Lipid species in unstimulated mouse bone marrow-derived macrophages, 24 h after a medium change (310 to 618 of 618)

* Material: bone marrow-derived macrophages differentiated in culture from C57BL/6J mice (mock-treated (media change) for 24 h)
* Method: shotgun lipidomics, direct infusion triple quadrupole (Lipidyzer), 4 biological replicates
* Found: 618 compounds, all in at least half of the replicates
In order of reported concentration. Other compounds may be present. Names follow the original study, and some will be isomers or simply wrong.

TG 12:0_36:2; PC 18:2/20:2: found in 3 of 4; PE 18:2/20:3; PE P-14:0/18:1; TG 16:0_31:0; TG 16:0_35:2; PE 14:0/20:4; TG 20:1_34:1; PE P-18:1/22:2; TG 16:1_36:2; DG 16:0_18:2; PE P-18:0/18:3; LPE 16:1; PE O-16:0/22:1; TG 18:1_33:0; PC 18:0/14:1; DG 14:0_18:1; PE 18:1/18:3; TG 18:0_30:0; TG 12:0_36:1; PE 18:2/22:4; PE O-16:0/18:0; Cer 18:0;O2/16:0; TG 14:0_34:0.
TG 18:1_35:1; TG 16:1_32:1; PE O-18:0/18:0; TG 18:1_31:0; TG 20:1_32:0; TG 16:0_38:2; Cer 18:1;O2/22:1; DG 18:1_20:2; PE 16:0/20:5: found in 2 of 4; Cer 18:1;O2/18:0; Cer 18:0;O2/22:0; Cer 18:1;O2/20:0; DG 18:0_18:2; FA 18:4; TG 14:0_36:1; PE 16:0/14:0; TG 18:1_38:2; PE 14:0/16:1; TG 17:0_34:1; PE P-18:1/18:3; PE O-16:0/20:5: found in 2 of 4; TG 16:0_38:1; LPC 14:0; PE 18:0/22:2.
LPC 18:2; Hex2Cer 16:0; LPE 18:2; PC 17:0/20:3: found in 2 of 4; TG 12:0_34:1; TG 14:0_36:2; Hex2Cer 24:0; PE O-16:0/22:2; TG 18:0_33:1; LPE 20:3; DG 16:1_18:0; TG 20:1_34:0; LPC 17:0; TG 16:0_36:3; PE 18:2/22:5: found in 2 of 4; PE 18:2/14:1; TG 16:0_35:0; HexCer with a 26:1 acyl chain; LPE 17:0; PE 14:0/20:3; PE 16:0/18:3; DG 20:0_20:0; TG 18:0_33:0; CE 18:0.
TG 18:2_34:1; TG 15:0_34:1; TG 17:0_32:0; TG 18:0_31:0; PE 14:0/18:2; PE 18:0/14:0; TG 16:1_34:2; PE 14:0/22:4; TG 14:0_32:1; DG 18:1_20:1; DG 16:0_22:6; LPC 20:4; TG 18:0_36:0; PE 18:1/22:2; DG 18:0_22:6; PE P-18:2/18:2; TG 20:1_36:1; TG 18:1_36:3; PE 18:1/22:1; PE 16:0/22:2; TG 16:1_36:0; TG 16:0_36:7; PE 18:0/14:1; TG 16:0_38:3.
PE O-18:0/20:5: found in 2 of 4; TG 20:4_34:0; Cer 18:1;O2/26:1; HexCer with a 26:0 acyl chain; TG 16:1_33:1; TG 16:0_30:1; PE 15:0/16:1: found in 2 of 4; PE 18:2/20:2; TG 16:1_30:0; TG 18:0_35:1; LPC 15:0; TG 18:0_38:2; TG 20:1_32:1; TG 16:0_38:4; TG 18:2_32:0; TG 20:1_36:2; CE 14:0; TG 16:0_32:2; TG 15:0_32:0; TG 16:0_38:5; TG 17:0_32:1; TG 18:0_36:3; TG 16:1_33:0; PE 16:0/22:1.
TG 20:4_34:1; PE 18:2/20:1; TG 17:0_34:0; TG 20:0_34:1; TG 16:0_37:2; LPC 20:3: found in 3 of 4; TG 18:2_34:0; TG 18:1_30:1; LPE 20:1: found in 3 of 4; LPC 20:1: found in 3 of 4; CE 22:6; TG 16:1_35:1; TG 18:1_38:3; TG 15:0_34:0; PE O-18:0/22:1; DG 16:0_22:5: found in 2 of 4; TG 16:0_31:1; DG 18:1_22:6; TG 20:4_36:1; TG 16:0_37:1; CE 17:0; TG 20:2_34:1; TG 18:1_32:2; TG 18:1_38:4.
TG 14:0_34:2; TG 18:0_38:4; TG 18:2_35:2; TG 17:0_36:2; TG 20:4_36:4; CE 15:0; TG 20:2_32:0; TG 14:0_36:0; TG 18:1_35:0; TG 18:1_31:1; TG 14:1_36:1; TG 16:1_31:0; TG 20:5_36:2; TG 22:6_34:1; TG 18:0_38:5; PE 14:0/22:5: found in 2 of 4; TG 17:0_36:1; TG 16:0_33:2; TG 20:0_32:0; TG 20:4_32:0; TG 20:3_34:1; DG 16:1_16:1: found in 3 of 4; TG 15:0_36:1; TG 14:0_30:0.
TG 22:5_34:1; CE 20:3; TG 12:0_34:2; TG 16:0_40:5; TG 18:1_38:5; LPE 20:2; DG 14:0_16:1: found in 2 of 4; TG 12:0_36:4; TG 18:0_38:3; TG 14:0_33:1; PE P-14:0/18:0: found in 3 of 4; TG 17:0_30:0; TG 15:0_36:2; TG 20:3_34:0; TG 12:0_36:3; TG 18:2_36:1; TG 20:1_30:0; HexCer 18:1;O2/18:1: found in 3 of 4; TG 16:0_36:4; TG 22:5_32:0; TG 22:5_34:0; TG 18:1_37:2; TG 18:0_30:1; TG 14:0_35:1.
TG 20:4_36:0; TG 16:0_40:6; TG 14:0_33:0; TG 16:1_38:2; LPE 15:0: found in 3 of 4; TG 22:6_32:0; TG 20:2_34:0; TG 20:1_34:2; TG 18:0_36:4; TG 18:2_36:2; TG 20:3_32:0; TG 17:0_34:2; TG 16:0_38:0; TG 18:0_32:2; TG 16:0_40:1; TG 16:0_40:2; TG 22:6_34:0; Cer 18:1;O2/14:0: found in 3 of 4; CE 18:3; TG 18:1_38:0; TG 18:1_37:1; TG 14:1_34:1; TG 22:6_36:1; TG 15:0_32:1.
TG 18:1_36:4; TG 18:2_32:1; DG 18:1_22:5: found in 2 of 4; TG 20:3_36:1; TG 16:0_40:4; TG 18:1_40:5; TG 16:1_35:2; TG 20:4_36:2; TG 18:1_28:0; TG 22:5_36:1; TG 16:0_29:0; TG 16:0_28:0; TG 16:0_34:3; TG 14:0_31:0; TG 20:2_36:1; TG 18:1_40:1; TG 12:0_32:1; TG 20:0_36:2; TG 18:1_29:0; PE 16:0/14:1: found in 2 of 4; TG 22:4_32:0; TG 22:4_34:1; TG 22:5_36:4; TG 14:0_38:2.
TG 16:0_38:6; TG 22:4_34:0; TG 18:1_34:3; TG 20:0_32:1; TG 14:0_35:2; TG 20:2_36:2; TG 20:2_32:1; TG 15:0_34:2; TG 18:1_40:6; TG 16:1_36:3: found in 3 of 4; TG 14:1_36:2; TG 16:1_36:7; TG 18:1_40:4; TG 22:5_36:2; TG 12:0_34:0; TG 16:0_37:0: found in 3 of 4; TG 22:6_36:2; TG 18:1_40:2; TG 22:6_32:1; TG 18:1_37:3; CE 22:5: found in 3 of 4; TG 18:0_40:6; TG 16:0_37:3; TG 18:1_37:4.
TG 16:0_40:3; TG 18:2_34:2; TG 20:3_36:2; TG 20:4_32:1; TG 18:0_28:0; TG 16:0_40:7; TG 22:4_36:2: found in 3 of 4; TG 18:2_36:0; TG 22:5_38:5: found in 3 of 4; TG 22:5_32:1; TG 16:1_30:1; TG 15:0_30:0; TG 16:1_38:3: found in 3 of 4; CE 20:0: found in 2 of 4; CE 20:5: found in 2 of 4; TG 18:0_34:3: found in 3 of 4; TG 22:6_33:1: found in 3 of 4; LPE 14:0: found in 2 of 4; TG 18:2_33:1; TG 16:1_31:1: found in 3 of 4; TG 17:0_36:3; TG 20:3_32:1: found in 3 of 4; TG 18:0_38:6: found in 3 of 4; TG 16:1_38:4: found in 3 of 4.
TG 18:1_29:1; CE 20:1: found in 2 of 4; TG 20:0_34:2: found in 3 of 4; TG 20:2_34:2: found in 3 of 4; TG 18:2_30:0: found in 2 of 4; TG 18:1_38:6: found in 2 of 4; TG 16:0_36:6: found in 2 of 4; TG 18:1_37:0: found in 2 of 4; TG 20:4_34:2: found in 2 of 4; TG 20:5_36:1: found in 2 of 4; TG 14:0_38:4: found in 2 of 4; TG 20:2_30:0: found in 2 of 4; TG 16:0_37:4: found in 2 of 4; TG 14:0_36:3: found in 2 of 4; TG 14:1_34:0: found in 2 of 4; TG 18:1_40:7: found in 2 of 4; TG 14:0_38:5: found in 2 of 4; TG 16:1_33:2: found in 2 of 4; TG 18:2_33:0: found in 2 of 4; TG 18:2_35:1: found in 2 of 4; TG 14:1_34:3: found in 2 of 4.